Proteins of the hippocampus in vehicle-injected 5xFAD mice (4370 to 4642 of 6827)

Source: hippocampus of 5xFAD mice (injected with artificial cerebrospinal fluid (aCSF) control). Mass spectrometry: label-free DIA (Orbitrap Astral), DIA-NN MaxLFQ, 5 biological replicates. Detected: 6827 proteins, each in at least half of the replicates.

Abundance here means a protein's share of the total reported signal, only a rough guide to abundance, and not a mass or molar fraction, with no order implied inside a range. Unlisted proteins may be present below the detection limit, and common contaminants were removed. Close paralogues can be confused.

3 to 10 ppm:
5031439G07Rik (RIKEN cDNA 5031439G07 gene); Abca7 (ATP-binding cassette sub-family A member 7); Abl2 (Tyrosine-protein kinase ABL2); Acot11 (Acyl-coenzyme A thioesterase 11); Acot9 (Acyl-coenzyme A thioesterase 9, mitochondrial); Acp5 (Tartrate-resistant acid phosphatase type 5); Acss3 (Acyl-CoA synthetase short-chain family member 3, mitochondrial); Adcy3 (Adenylate cyclase type 3); Adcy5 (Adenylate cyclase type 5); Adgrl2 (Adhesion G protein-coupled receptor L2); Adh1 (Alcohol dehydrogenase 1); Ag2 (Uncharacterized protein C11orf96 homolog); Agap1 (Arf-GAP with GTPase, ANK repeat and PH domain-containing protein 1); Aif1l (Allograft inflammatory factor 1-like); Aimp2 (Aminoacyl tRNA synthase complex-interacting multifunctional protein 2); Alg1 (Chitobiosyldiphosphodolichol beta-mannosyltransferase); Alox5ap (Arachidonate 5-lipoxygenase-activating protein); Anapc7 (Anaphase-promoting complex subunit 7); Ank3 (Ankyrin 3, epithelial); Ankrd17 (Ankyrin repeat domain-containing protein 17); Ankrd49 (Ankyrin repeat domain-containing protein 49); Anp32e (Acidic leucine-rich nuclear phosphoprotein 32 family member E); Aoc3 (Amine oxidase [copper-containing] 3); Ap4e1 (AP-4 complex subunit epsilon-1); Ap5s1 (Adaptor-related protein 5 complex, sigma 1 subunit); Arfgap3 (ADP-ribosylation factor GTPase-activating protein 3).
Arhgap21 (Rho GTPase-activating protein 21); Arhgef40 (Rho guanine nucleotide exchange factor 40); Arih1 (E3 ubiquitin-protein ligase ARIH1); Atp7a (Copper-transporting ATPase 1); Atxn1l (Ataxin-1-like); Aup1 (Lipid droplet-regulating VLDL assembly factor AUP1); Bco2 (Carotenoid-cleaving dioxygenase, mitochondrial); Borcs6 (BLOC-1-related complex subunit 6); Bud31 (Protein BUD31 homolog); Cachd1 (VWFA and cache domain-containing protein 1); Camsap1 (Calmodulin-regulated spectrin-associated protein 1); Casp1 (Caspase-1); Ccdc32 (Coiled-coil domain-containing protein 32); Cd99 (CD99 antigen); Cdkn2d (Cyclin-dependent kinase 4 inhibitor D); Cebpzos (Protein CEBPZOS); Celsr2 (Cadherin EGF LAG seven-pass G-type receptor 2); Cetn3 (Centrin-3); Cfh (Complement factor H); Cilp (Cartilage intermediate layer protein 1); Cln5 (Bis(monoacylglycero)phosphate synthase CLN5); Cnot9 (CCR4-NOT transcription complex subunit 9); Cox4i2 (Cytochrome c oxidase subunit 4 isoform 2, mitochondrial); Cpne5 (Copine-5); Csnk1d (Casein kinase I isoform delta); Ctps2 (CTP synthase 2).
Cyba (Cytochrome b-245 light chain); Cybb (NADPH oxidase 2); Dbt (Lipoamide acyltransferase component of branched-chain alpha-keto acid dehydrogenase complex, mitochondrial); Dhrs13 (Dehydrogenase/reductase SDR family member 13); Dhrs4 (Dehydrogenase/reductase SDR family member 4); Dlgap3 (Disks large-associated protein 3); Dnah11 (Dynein, axonemal, heavy chain 11); Dnajb11 (DnaJ homolog subfamily B member 11); Dnajb12 (DnaJ homolog subfamily B member 12); Dnajb14 (DnaJ homolog subfamily B member 14); Dnajc17 (DnaJ homolog subfamily C member 17); Dpcd (Protein DPCD); Dph5 (Diphthine methyl ester synthase); Dpp9 (Dipeptidyl peptidase 9); Edem3 (ER degradation-enhancing alpha-mannosidase-like protein 3); Eeig1 (Early estrogen-induced gene 1 protein); Efcab14 (EF-hand calcium-binding domain-containing protein 14); Eif2s3x (Eukaryotic translation initiation factor 2 subunit 3, X-linked); Eif3a (Eukaryotic translation initiation factor 3 subunit A); Eogt (EGF domain-specific O-linked N-acetylglucosamine transferase); Etfrf1 (Electron transfer flavoprotein regulatory factor 1); Fam210b (Protein FAM210B, mitochondrial); Fam219a (Protein FAM219A); Fam3c (Protein FAM3C); Fas (Tumor necrosis factor receptor superfamily member 6); Fdft1 (Squalene synthase).
Fdxr (NADPH:adrenodoxin oxidoreductase, mitochondrial); Fkbpl (FK506-binding protein-like); Flywch2 (FLYWCH family member 2); Fntb (Protein farnesyltransferase subunit beta); Foxj3 (Forkhead box protein J3); Frg1 (Protein FRG1); Gabra4 (Gamma-aminobutyric acid receptor subunit alpha-4); Gak (Cyclin-G-associated kinase); Gc (Vitamin D-binding protein); Gcc1 (GRIP and coiled-coil domain-containing protein 1); Gfra1 (GDNF family receptor alpha-1); Gls2 (Glutaminase liver isoform, mitochondrial); Gnptg (N-acetylglucosamine-1-phosphotransferase subunit gamma); Golgb1 (Golgin B1); Gpx7 (Glutathione peroxidase 7); Gria4 (Glutamate receptor 4); Grm4 (Metabotropic glutamate receptor 4); Grm7 (Metabotropic glutamate receptor 7); Gtf3c3 (General transcription factor IIIC, polypeptide 3); Gucy1a1 (Guanylate cyclase soluble subunit alpha-1); H6pd (GDH/6PGL endoplasmic bifunctional protein); Hacl1 (2-hydroxyacyl-CoA lyase 1); Hectd3 (E3 ubiquitin-protein ligase HECTD3); Herc4 (Probable E3 ubiquitin-protein ligase HERC4); Hgsnat (Heparan-alpha-glucosaminide N-acetyltransferase); Hic2 (Hypermethylated in cancer 2 protein).
Hk2 (Hexokinase-2); Hp1bp3 (Heterochromatin protein 1-binding protein 3); Hrh1 (Histamine H1 receptor); Ifih1 (Interferon-induced helicase C domain-containing protein 1); Igkv8-26 (Immunoglobulin kappa variable 8-26); Igsf3 (Immunoglobulin superfamily member 3); Il6st (Interleukin-6 receptor subunit beta); Ilrun (Protein ILRUN); Inpp4a (Inositol polyphosphate-4-phosphatase type I A); Ints4 (Integrator complex subunit 4); Ints7 (Integrator complex subunit 7); Irak4 (Interleukin-1 receptor-associated kinase 4); Itga4 (Integrin alpha-4); Kank4 (KN motif and ankyrin repeat domain-containing protein 4); Kcna2 (Potassium voltage-gated channel subfamily A member 2); Kctd16 (BTB/POZ domain-containing protein KCTD16); Kif13b (Kinesin family member 13B); Kif5b (Kinesin-1 heavy chain); Kifc2 (Kinesin-like protein KIFC2); Kpna1 (Importin subunit alpha-5); Kynu (Kynureninase); Lemd3 (Inner nuclear membrane protein Man1); Lman1 (Protein ERGIC-53); Lmtk3 (Serine/threonine-protein kinase LMTK3); Lonrf2 (LON peptidase N-terminal domain and ring finger 2); Lrfn3 (Leucine-rich repeat and fibronectin type-III domain-containing protein 3).
Lrrc7 (Leucine-rich repeat-containing protein 7); Lsm14a (Protein LSM14 homolog A); Magi3 (Membrane-associated guanylate kinase, WW and PDZ domain-containing protein 3); Mapkapk5 (MAP kinase-activated protein kinase 5); Marchf10 (RING-type E3 ubiquitin transferase); Marchf5 (E3 ubiquitin-protein ligase MARCHF5); Mboat7 (Membrane-bound acylglycerophosphatidylinositol O-acyltransferase MBOAT7); Med15 (Mediator of RNA polymerase II transcription subunit 15); Megf9 (Multiple epidermal growth factor-like domains protein 9); Men1 (Menin); Mfap3l (Microfibrillar-associated protein 3-like); Mgat2 (Alpha-1,6-mannosyl-glycoprotein 2-beta-N-acetylglucosaminyltransferase); Mgmt (Methylated-DNA--protein-cysteine methyltransferase); Mlc1 (Membrane protein MLC1); Mpv17 (Mitochondrial inner membrane protein Mpv17); Mrps15 (Small ribosomal subunit protein uS15m); Mrps23 (Small ribosomal subunit protein mS23); Mrtfa (Myocardin-related transcription factor A); Mthfsd (Methenyltetrahydrofolate synthase domain-containing protein); Mtmr1 (Phosphatidylinositol-3-phosphate phosphatase MTMR1); Mxra8 (Matrix remodeling-associated protein 8); Myh9 (Myosin-9); Myl6b (Myosin light chain 6B); Myo9b (Unconventional myosin-IXb); Mzt2 (Mitotic-spindle organizing protein 2); Napepld (N-acyl-phosphatidylethanolamine-hydrolyzing phospholipase D).
Ndst1 (Bifunctional heparan sulfate N-deacetylase/N-sulfotransferase 1); Ndufaf6 (NADH dehydrogenase (ubiquinone) complex I, assembly factor 6); Nelfcd (Negative elongation factor D); Nell2 (Protein kinase C-binding protein NELL2); Neu3 (Sialidase-3); Nhsl1 (NHS-like protein 1); Nop56 (Nucleolar protein 56); Nrp2 (Neuropilin-2); Nsun6 (tRNA (cytosine(72)-C(5))-methyltransferase NSUN6); Nudt16l1 (Tudor-interacting repair regulator protein); Osbp2 (Oxysterol-binding protein 2); Otud7a (OTU domain-containing protein 7A); Oxld1 (Oxidoreductase-like domain-containing protein 1); Pag1 (Phosphoprotein associated with glycosphingolipid-enriched microdomains 1); Parp14 (Protein mono-ADP-ribosyltransferase PARP14); Pcsk1 (Neuroendocrine convertase 1); Pcyt1b (Choline-phosphate cytidylyltransferase B); Pdcd1 (Programmed cell death protein 1); Pex13 (Peroxisomal membrane protein PEX13); Pex3 (Peroxisomal biogenesis factor 3); Phf5a (PHD finger-like domain-containing protein 5A); Phlda3 (Pleckstrin homology-like domain family A member 3); Pi4kb (Phosphatidylinositol 4-kinase beta); Pigo (GPI ethanolamine phosphate transferase 3, catalytic subunit); Pipox (Peroxisomal sarcosine oxidase); Plppr2 (Phospholipid phosphatase-related protein type 2).
Ppic (Peptidyl-prolyl cis-trans isomerase C); Ppp1r12a (Protein phosphatase 1 regulatory subunit 12A); Ppp1r12c (Protein phosphatase 1 regulatory subunit 12C); Ppp1r3f (Protein phosphatase 1 regulatory subunit 3F); Ppp2r1b (Serine/threonine-protein phosphatase 2A 65 kDa regulatory subunit A beta isoform); Ptp4a1 (Protein tyrosine phosphatase type IVA 1); Ptpn5 (Tyrosine-protein phosphatase non-receptor type 5); Ptprt (Receptor-type tyrosine-protein phosphatase T); Pttg1ip (Pituitary tumor-transforming gene 1 protein-interacting protein); Q922M7 (Ashwin); Q9D7E4 (UPF0449 protein C19orf25 homolog); Rabac1 (Prenylated Rab acceptor protein 1); Ralgapa2 (Ral GTPase-activating protein subunit alpha-2); Rfc2 (Replication factor C subunit 2); Rfx5 (DNA-binding protein Rfx5); Rgs7bp (Regulator of G-protein signaling 7-binding protein); Rnf130 (E3 ubiquitin-protein ligase RNF130); RO60 (RNA-binding protein Ro60); Rpl35a (Large ribosomal subunit protein eL33); Rprd1a (Regulation of nuclear pre-mRNA domain-containing protein 1A); Rps21 (Small ribosomal subunit protein eS21); Rps4x (Small ribosomal subunit protein eS4); Rras2 (Ras-related protein R-Ras2); Rtn2 (Reticulon-2); Rxrb (Retinoic acid receptor RXR-beta); S100a9 (Protein S100-A9).
Sar1a (Small COPII coat GTPase SAR1A); Sart3 (Spliceosome associated factor 3, U4/U6 recycling protein); Sdhaf2 (Succinate dehydrogenase assembly factor 2, mitochondrial); Sdhaf3 (Succinate dehydrogenase assembly factor 3, mitochondrial); Sec24d (SEC24 homolog D, COPII coat complex component); Serpinf2 (Alpha-2-antiplasmin); Slc1a1 (Excitatory amino acid transporter 3); Slc25a16 (Solute carrier family 25 member 16); Slc25a32 (Solute carrier family 25 member 32); Slc27a2 (Long-chain fatty acid transport protein 2); Slc35a1 (CMP-sialic acid transporter); Slc4a8 (Electroneutral sodium bicarbonate exchanger 1); Slc6a5 (Sodium- and chloride-dependent glycine transporter 2); Slc9a9 (Sodium/hydrogen exchanger 9); Slitrk5 (SLIT and NTRK-like protein 5); Smyd3 (Histone-lysine N-methyltransferase SMYD3); Snph (Syntaphilin); Snrpb (Small nuclear ribonucleoprotein-associated protein B); Snx10 (Sorting nexin-10); Snx17 (Sorting nexin-17); Snx25 (Sorting nexin-25); Sobp (Sine oculis-binding protein homolog); Sorcs1 (VPS10 domain-containing receptor SorCS1); Sphk2 (Sphingosine kinase 2); Spry2 (Protein sprouty homolog 2); Sqstm1 (Sequestosome-1).
Stac2 (SH3 and cysteine-rich domain-containing protein 2); Stat6 (Signal transducer and transcription activator 6); Stk16 (Serine/threonine-protein kinase 16); Stn1 (CST complex subunit STN1); Syngap1 (Ras/Rap GTPase-activating protein SynGAP); Syt13 (Synaptotagmin-13); Tacc1 (Transforming acidic coiled-coil-containing protein 1); Taf9 (Transcription initiation factor TFIID subunit 9); Tars3 (Threonine--tRNA ligase 2, cytoplasmic); Tdrkh (Tudor and KH domain-containing protein); Tex10 (Testis-expressed protein 10); Tm7sf3 (Transmembrane 7 superfamily member 3); Tmem132e (Transmembrane protein 132E); Tmem70 (Transmembrane protein 70, mitochondrial); Tnfaip8l2 (Tumor necrosis factor alpha-induced protein 8-like protein 2); Tp53rkb (EKC/KEOPS complex subunit Tp53rkb); Tradd (Tumor necrosis factor receptor type 1-associated DEATH domain protein); Tspyl1 (Testis-specific Y-encoded-like protein 1); Tti2 (TELO2-interacting protein 2); Uba7 (Ubiquitin-like modifier-activating enzyme 7); Ube2l6 (Ubiquitin/ISG15-conjugating enzyme E2 L6); Ubl7 (Ubiquitin-like protein 7); Unc119 (Protein unc-119 homolog A); Unc45a (Protein unc-45 homolog A); Usp15 (Ubiquitin carboxyl-terminal hydrolase 15); Usp46 (Ubiquitin carboxyl-terminal hydrolase 46).
Vps13c (Intermembrane lipid transfer protein VPS13C); Vwf (von Willebrand factor); Wdr5 (WD repeat-containing protein 5); Wdr73 (Integrator complex assembly factor WDR73); Wtap (Pre-mRNA-splicing regulator WTAP); Xrcc4 (DNA repair protein XRCC4); Xxylt1 (Xyloside xylosyltransferase 1); Yap1 (Transcriptional coactivator YAP1); Yipf1 (Protein YIPF1); Yme1l1 (ATP-dependent zinc metalloprotease YME1L1); Zfand1 (AN1-type zinc finger protein 1); Zfand2b (AN1-type zinc finger protein 2B); Znf385a (Zinc finger protein 385A).